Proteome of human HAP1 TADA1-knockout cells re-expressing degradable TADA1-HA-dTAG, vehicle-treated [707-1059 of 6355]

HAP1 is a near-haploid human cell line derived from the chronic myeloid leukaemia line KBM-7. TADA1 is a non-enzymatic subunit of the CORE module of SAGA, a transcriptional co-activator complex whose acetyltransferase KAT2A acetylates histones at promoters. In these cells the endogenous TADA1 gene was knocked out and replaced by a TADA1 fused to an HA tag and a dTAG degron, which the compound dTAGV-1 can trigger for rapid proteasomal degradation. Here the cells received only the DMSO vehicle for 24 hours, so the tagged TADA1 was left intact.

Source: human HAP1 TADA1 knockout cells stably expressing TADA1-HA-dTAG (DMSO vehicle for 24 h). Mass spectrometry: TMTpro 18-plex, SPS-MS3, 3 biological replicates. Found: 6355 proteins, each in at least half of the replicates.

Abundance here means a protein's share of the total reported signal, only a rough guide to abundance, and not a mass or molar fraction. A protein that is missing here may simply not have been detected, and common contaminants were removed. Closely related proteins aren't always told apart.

| Rank | Gene | Protein id | Amount (ppm) |
| --- | --- | --- | --- |
| 707 | THOC2 | Q8NI27 | 350 |
| 708 | SUPT5H | O00267 | 350 |
| 709 | NUP54 | Q7Z3B4 | 350 |
| 710 | EWSR1 | Q01844 | 350 |
| 711 | DKC1 | O60832 | 350 |
| 712 | CUL2 | Q13617 | 350 |
| 713 | NOC2L | Q9Y3T9 | 350 |
| 714 | APEH | P13798 | 350 |
| 715 | IDE | P14735 | 350 |
| 716 | IQGAP2 | Q13576 | 350 |
| 717 | RO60 | P10155 | 350 |
| 718 | PSMA5 | P28066 | 350 |
| 719 | RPL18 | Q07020 | 350 |
| 720 | PLK1 | P53350 | 350 |
| 721 | BASP1 | P80723 | 350 |
| 722 | NAP1L4 | Q99733 | 350 |
| 723 | CLIC4 | Q9Y696 | 350 |
| 724 | H2BC21/H2BC3/H2BC17/… | Q16778 | 350 |
| 725 | CHERP | Q8IWX8 | 350 |
| 726 | VBP1 | P61758 | 340 |
| 727 | RBM39 | Q14498 | 340 |
| 728 | VRK1 | Q99986 | 340 |
| 729 | RALY | Q9UKM9 | 340 |
| 730 | OSBP | P22059 | 340 |
| 731 | SRPK1 | Q96SB4 | 340 |
| 732 | URB1 | O60287 | 340 |
| 733 | DEK | P35659 | 340 |
| 734 | PSPC1 | Q8WXF1 | 340 |
| 735 | HSD17B10 | Q99714 | 340 |
| 736 | NOL11 | Q9H8H0 | 340 |
| 737 | RPL27A | P46776 | 340 |
| 738 | ERP29 | P30040 | 340 |
| 739 | FEN1 | P39748 | 340 |
| 740 | VPS13C | Q709C8 | 340 |
| 741 | ZC3H15 | Q8WU90 | 340 |
| 742 | DLST | P36957 | 340 |
| 743 | RPL35A | P18077 | 340 |
| 744 | DYNC1LI1 | Q9Y6G9 | 340 |
| 745 | SCFD1 | Q8WVM8 | 340 |
| 746 | FLII | Q13045 | 340 |
| 747 | PES1 | O00541 | 340 |
| 748 | PABPC4 | Q13310 | 330 |
| 749 | PAK2 | Q13177 | 330 |
| 750 | KIF23 | Q02241 | 330 |
| 751 | DLGAP5 | Q15398 | 330 |
| 752 | FERMT2 | Q96AC1 | 330 |
| 753 | PSMD6 | Q15008 | 330 |
| 754 | CDK1 | P06493 | 330 |
| 755 | STAG2 | Q8N3U4 | 330 |
| 756 | ECH1 | Q13011 | 330 |
| 757 | NUP50 | Q9UKX7 | 330 |
| 758 | RBM25 | P49756 | 330 |
| 759 | SUPT6H | Q7KZ85 | 330 |
| 760 | FTSJ3 | Q8IY81 | 330 |
| 761 | PRDX5 | P30044 | 330 |
| 762 | GIGYF2 | Q6Y7W6 | 330 |
| 763 | CCDC86 | Q9H6F5 | 330 |
| 764 | NUP188 | Q5SRE5 | 330 |
| 765 | CRMP1 | Q14194 | 330 |
| 766 | PCNP | Q8WW12 | 330 |
| 767 | DDX27 | Q96GQ7 | 330 |
| 768 | BPTF | Q12830 | 330 |
| 769 | ANP32B | Q92688 | 330 |
| 770 | ELAC2 | Q9BQ52 | 330 |
| 771 | POLDIP3 | Q9BY77 | 330 |
| 772 | NME1 | P15531 | 330 |
| 773 | SPART | Q8N0X7 | 330 |
| 774 | NAA50 | Q9GZZ1 | 330 |
| 775 | LRBA | P50851 | 320 |
| 776 | NOP14 | P78316 | 320 |
| 777 | EDC3 | Q96F86 | 320 |
| 778 | EDC4 | Q6P2E9 | 320 |
| 779 | SLC25A13 | Q9UJS0 | 320 |
| 780 | CPSF6 | Q16630 | 320 |
| 781 | HDAC2 | Q92769 | 320 |
| 782 | KDM3B | Q7LBC6 | 320 |
| 783 | TMPO | P42166 | 320 |
| 784 | DLD | P09622 | 320 |
| 785 | GAPVD1 | Q14C86 | 320 |
| 786 | PREP | P48147 | 320 |
| 787 | RFC4 | P35249 | 320 |
| 788 | RPL31 | P62899 | 320 |
| 789 | PCBP2 | Q15366 | 320 |
| 790 | GPD2 | P43304 | 320 |
| 791 | RPL35 | P42766 | 320 |
| 792 | DDOST | P39656 | 320 |
| 793 | SAP18 | O00422 | 320 |
| 794 | BUB1B | O60566 | 320 |
| 795 | SF1 | Q15637 | 320 |
| 796 | ACTL6A | O96019 | 320 |
| 797 | RPS23 | P62266 | 320 |
| 798 | GTF3C4 | Q9UKN8 | 320 |
| 799 | ATP5PO | P48047 | 320 |
| 800 | PTPN11 | Q06124 | 320 |
| 801 | CBX5 | P45973 | 320 |
| 802 | CUL4A | Q13619 | 320 |
| 803 | CDC5L | Q99459 | 320 |
| 804 | SUGP2 | Q8IX01 | 320 |
| 805 | COPS2 | P61201 | 320 |
| 806 | WDR12 | Q9GZL7 | 320 |
| 807 | PMPCA | Q10713 | 320 |
| 808 | H2AC21 | Q8IUE6 | 320 |
| 809 | PSMA6 | P60900 | 320 |
| 810 | PRKCSH | P14314 | 320 |
| 811 | CBX3 | Q13185 | 310 |
| 812 | NSF | P46459 | 310 |
| 813 | GRSF1 | Q12849 | 310 |
| 814 | FDFT1 | P37268 | 310 |
| 815 | PTGES3 | Q15185 | 310 |
| 816 | TJP2 | Q9UDY2 | 310 |
| 817 | ACAT2 | Q9BWD1 | 310 |
| 818 | TCEA1 | P23193 | 310 |
| 819 | STAU1 | O95793 | 310 |
| 820 | COPS4 | Q9BT78 | 310 |
| 821 | HARS1 | P12081 | 310 |
| 822 | PITPNB | P48739 | 310 |
| 823 | EIF3J | O75822 | 310 |
| 824 | BRIX1 | Q8TDN6 | 310 |
| 825 | FARSA | Q9Y285 | 310 |
| 826 | RRM2 | P31350 | 310 |
| 827 | SMU1 | Q2TAY7 | 310 |
| 828 | GRPEL1 | Q9HAV7 | 310 |
| 829 | HADH | Q16836 | 310 |
| 830 | ASCC3 | Q8N3C0 | 310 |
| 831 | SKIC3 | Q6PGP7 | 310 |
| 832 | AP1B1 | Q10567 | 310 |
| 833 | SMS | P52788 | 310 |
| 834 | ME2 | P23368 | 310 |
| 835 | ATAD2 | Q6PL18 | 310 |
| 836 | PFDN6 | O15212 | 310 |
| 837 | IDH3A | P50213 | 310 |
| 838 | SRRM1 | Q8IYB3 | 310 |
| 839 | GLRX3 | O76003 | 310 |
| 840 | SUCLG2 | Q96I99 | 310 |
| 841 | KIF2C | Q99661 | 310 |
| 842 | RAD23B | P54727 | 310 |
| 843 | IPO9 | Q96P70 | 310 |
| 844 | RNF20 | Q5VTR2 | 310 |
| 845 | CPNE3 | O75131 | 310 |
| 846 | IDH3B | O43837 | 310 |
| 847 | SNRNP40 | Q96DI7 | 310 |
| 848 | MRPS22 | P82650 | 300 |
| 849 | PFKM | P08237 | 300 |
| 850 | RAB3GAP2 | Q9H2M9 | 300 |
| 851 | SLTM | Q9NWH9 | 300 |
| 852 | CALM3/CALM2/CALM1 | P0DP25 | 300 |
| 853 | TOMM40 | O96008 | 300 |
| 854 | CUL4B | Q13620 | 300 |
| 855 | EPB41L3 | Q9Y2J2 | 300 |
| 856 | MIA3 | Q5JRA6 | 300 |
| 857 | TTLL12 | Q14166 | 300 |
| 858 | KHDRBS1 | Q07666 | 300 |
| 859 | PSMD14 | O00487 | 300 |
| 860 | NCAPH | Q15003 | 300 |
| 861 | TBCE | Q15813 | 300 |
| 862 | RAB11B/RAB11A | Q15907 | 300 |
| 863 | RFC1 | P35251 | 300 |
| 864 | POLE | Q07864 | 300 |
| 865 | PBRM1 | Q86U86 | 300 |
| 866 | SRP14 | P37108 | 300 |
| 867 | PSMA7 | O14818 | 300 |
| 868 | HLTF | Q14527 | 300 |
| 869 | TTF2 | Q9UNY4 | 300 |
| 870 | TKFC | Q3LXA3 | 300 |
| 871 | FXR1 | P51114 | 300 |
| 872 | SRPRA | P08240 | 300 |
| 873 | PPME1 | Q9Y570 | 300 |
| 874 | CORO1C | Q9ULV4 | 300 |
| 875 | CLIC1 | O00299 | 300 |
| 876 | RPL32 | P62910 | 300 |
| 877 | ESYT1 | Q9BSJ8 | 300 |
| 878 | ZW10 | O43264 | 300 |
| 879 | SNX6 | Q9UNH7 | 290 |
| 880 | RNF40 | O75150 | 290 |
| 881 | ANP32E | Q9BTT0 | 290 |
| 882 | EBNA1BP2 | Q99848 | 290 |
| 883 | NCAPG2 | Q86XI2 | 290 |
| 884 | PSMA2 | P25787 | 290 |
| 885 | DDX39B | Q13838 | 290 |
| 886 | PBK | Q96KB5 | 290 |
| 887 | G3BP2 | Q9UN86 | 290 |
| 888 | DPYSL3 | Q14195 | 290 |
| 889 | SORD | Q00796 | 290 |
| 890 | UTP4 | Q969X6 | 290 |
| 891 | CHAMP1 | Q96JM3 | 290 |
| 892 | SBDS | Q9Y3A5 | 290 |
| 893 | ARMT1 | Q9H993 | 290 |
| 894 | BIRC6 | Q9NR09 | 290 |
| 895 | BAG2 | O95816 | 290 |
| 896 | CSNK2A2 | P19784 | 290 |
| 897 | MLH1 | P40692 | 290 |
| 898 | ENO2 | P09104 | 290 |
| 899 | ACTR3 | P61158 | 290 |
| 900 | TFAM | Q00059 | 290 |
| 901 | TJP1 | Q07157 | 290 |
| 902 | RTF1 | Q92541 | 290 |
| 903 | SACS | Q9NZJ4 | 290 |
| 904 | USP39 | Q53GS9 | 290 |
| 905 | DPPA4 | Q7L190 | 290 |
| 906 | HELLS | Q9NRZ9 | 290 |
| 907 | HBS1L | Q9Y450 | 290 |
| 908 | SAMHD1 | Q9Y3Z3 | 290 |
| 909 | PDHA1 | P08559 | 290 |
| 910 | NUDT21 | O43809 | 290 |
| 911 | CCDC124 | Q96CT7 | 290 |
| 912 | HP1BP3 | Q5SSJ5 | 290 |
| 913 | RACGAP1 | Q9H0H5 | 290 |
| 914 | NAA25 | Q14CX7 | 290 |
| 915 | ADRM1 | Q16186 | 290 |
| 916 | RAP1GDS1 | P52306 | 290 |
| 917 | OXCT1 | P55809 | 290 |
| 918 | EIF2B1 | Q14232 | 290 |
| 919 | UHRF1 | Q96T88 | 290 |
| 920 | EIF3F | O00303 | 290 |
| 921 | SRM | P19623 | 290 |
| 922 | FKBP5 | Q13451 | 290 |
| 923 | PAFAH1B1 | P43034 | 280 |
| 924 | APEX1 | P27695 | 280 |
| 925 | SNRPB/SNRPN | P14678 | 280 |
| 926 | ADSS2 | P30520 | 280 |
| 927 | GSTO1 | P78417 | 280 |
| 928 | BLMH | Q13867 | 280 |
| 929 | LARS2 | Q15031 | 280 |
| 930 | RPL34 | P49207 | 280 |
| 931 | DDX10 | Q13206 | 280 |
| 932 | AKR1A1 | P14550 | 280 |
| 933 | TRIP13 | Q15645 | 280 |
| 934 | VDAC3 | Q9Y277 | 280 |
| 935 | UBE2N/UBE2NL | P61088 | 280 |
| 936 | PPP1R12A | O14974 | 280 |
| 937 | DST | Q03001 | 280 |
| 938 | ELP1 | O95163 | 280 |
| 939 | RNPEP | Q9H4A4 | 280 |
| 940 | CSK | P41240 | 280 |
| 941 | FUBP3 | Q96I24 | 280 |
| 942 | PLIN3 | O60664 | 280 |
| 943 | SNRPD3 | P62318 | 280 |
| 944 | TBL3 | Q12788 | 280 |
| 945 | AP2B1 | P63010 | 280 |
| 946 | MRE11 | P49959 | 280 |
| 947 | ALDH1B1 | P30837 | 280 |
| 948 | CLIP1 | P30622 | 280 |
| 949 | DYNC1I2 | Q13409 | 280 |
| 950 | KLC1 | Q07866 | 280 |
| 951 | FLNC | Q14315 | 280 |
| 952 | CIAPIN1 | Q6FI81 | 280 |
| 953 | HSPA14 | Q0VDF9 | 280 |
| 954 | PRPF3 | O43395 | 280 |
| 955 | OGT | O15294 | 280 |
| 956 | SEC23A | Q15436 | 280 |
| 957 | DDX47 | Q9H0S4 | 280 |
| 958 | WDR36 | Q8NI36 | 280 |
| 959 | PSME4 | Q14997 | 280 |
| 960 | DPP3 | Q9NY33 | 280 |
| 961 | G6PD | P11413 | 280 |
| 962 | CTSD | P07339 | 280 |
| 963 | MORC2 | Q9Y6X9 | 280 |
| 964 | CPSF1 | Q10570 | 280 |
| 965 | NIT2 | Q9NQR4 | 280 |
| 966 | ALYREF | Q86V81 | 280 |
| 967 | GALNT2 | Q10471 | 280 |
| 968 | POLD1 | P28340 | 280 |
| 969 | CHCHD3 | Q9NX63 | 280 |
| 970 | UBE3A | Q05086 | 270 |
| 971 | GOLGA3 | Q08378 | 270 |
| 972 | PDHB | P11177 | 270 |
| 973 | WAPL | Q7Z5K2 | 270 |
| 974 | TXLNA | P40222 | 270 |
| 975 | NUP88 | Q99567 | 270 |
| 976 | PFKL | P17858 | 270 |
| 977 | DAP3 | P51398 | 270 |
| 978 | CTCF | P49711 | 270 |
| 979 | RANBP1 | P43487 | 270 |
| 980 | GFPT1 | Q06210 | 270 |
| 981 | MIF | P14174 | 270 |
| 982 | SNX5 | Q9Y5X3 | 270 |
| 983 | GOLGB1 | Q14789 | 270 |
| 984 | MTOR | P42345 | 270 |
| 985 | RNH1 | P13489 | 270 |
| 986 | RPS15A | P62244 | 270 |
| 987 | SUCLG1 | P53597 | 270 |
| 988 | NDUFA9 | Q16795 | 270 |
| 989 | PHF6 | Q8IWS0 | 270 |
| 990 | RCN2 | Q14257 | 270 |
| 991 | VAT1 | Q99536 | 270 |
| 992 | CTNNB1 | P35222 | 270 |
| 993 | DDX39A | O00148 | 270 |
| 994 | PNP | P00491 | 270 |
| 995 | PRPF31 | Q8WWY3 | 270 |
| 996 | CYCS | P99999 | 270 |
| 997 | NLN | Q9BYT8 | 270 |
| 998 | KIF20A | O95235 | 270 |
| 999 | ZNF326 | Q5BKZ1 | 270 |
| 1000 | HMBS | P08397 | 270 |
| 1001 | FANCD2 | Q9BXW9 | 270 |
| 1002 | RCN1 | Q15293 | 270 |
| 1003 | MRTO4 | Q9UKD2 | 270 |
| 1004 | SGTA | O43765 | 270 |
| 1005 | EML4 | Q9HC35 | 270 |
| 1006 | HNRNPH1 | P31943 | 270 |
| 1007 | SAMM50 | Q9Y512 | 260 |
| 1008 | CDKN2AIP | Q9NXV6 | 260 |
| 1009 | TXNDC5 | Q8NBS9 | 260 |
| 1010 | CNN3 | Q15417 | 260 |
| 1011 | SERPINB9 | P50453 | 260 |
| 1012 | ADNP | Q9H2P0 | 260 |
| 1013 | BSG | P35613 | 260 |
| 1014 | PRKAR2A | P13861 | 260 |
| 1015 | BLVRA | P53004 | 260 |
| 1016 | UBAP2 | Q5T6F2 | 260 |
| 1017 | CDC42 | P60953 | 260 |
| 1018 | DARS2 | Q6PI48 | 260 |
| 1019 | UFL1 | O94874 | 260 |
| 1020 | STT3A | P46977 | 260 |
| 1021 | GSR | P00390 | 260 |
| 1022 | COLGALT1 | Q8NBJ5 | 260 |
| 1023 | EPB41 | P11171 | 260 |
| 1024 | ADK | P55263 | 260 |
| 1025 | RBM17 | Q96I25 | 260 |
| 1026 | PTCD3 | Q96EY7 | 260 |
| 1027 | PMPCB | O75439 | 260 |
| 1028 | PLCG1 | P19174 | 260 |
| 1029 | JUP | P14923 | 260 |
| 1030 | CPSF7 | Q8N684 | 260 |
| 1031 | CPSF2 | Q9P2I0 | 260 |
| 1032 | MTHFD2 | P13995 | 260 |
| 1033 | DSG2 | Q14126 | 260 |
| 1034 | PDLIM1 | O00151 | 260 |
| 1035 | ACSL1 | P33121 | 260 |
| 1036 | PFDN5 | Q99471 | 260 |
| 1037 | TMED2 | Q15363 | 260 |
| 1038 | NIFK | Q9BYG3 | 260 |
| 1039 | USP10 | Q14694 | 260 |
| 1040 | AGK | Q53H12 | 260 |
| 1041 | HPRT1 | P00492 | 260 |
| 1042 | EPB41L2 | O43491 | 260 |
| 1043 | MANF | P55145 | 260 |
| 1044 | SUB1 | P53999 | 260 |
| 1045 | PUS7 | Q96PZ0 | 260 |
| 1046 | DNTTIP2 | Q5QJE6 | 260 |
| 1047 | AFDN | P55196 | 260 |
| 1048 | LTN1 | O94822 | 260 |
| 1049 | PPP1R10 | Q96QC0 | 250 |
| 1050 | NUP85 | Q9BW27 | 250 |
| 1051 | TLN2 | Q9Y4G6 | 250 |
| 1052 | CBR1 | P16152 | 250 |
| 1053 | SCRIB | Q14160 | 250 |
| 1054 | RPS18 | P62269 | 250 |
| 1055 | LRRC47 | Q8N1G4 | 250 |
| 1056 | MMS19 | Q96T76 | 250 |
| 1057 | INCENP | Q9NQS7 | 250 |
| 1058 | CRYZ | Q08257 | 250 |
| 1059 | HDAC1 | Q13547 | 250 |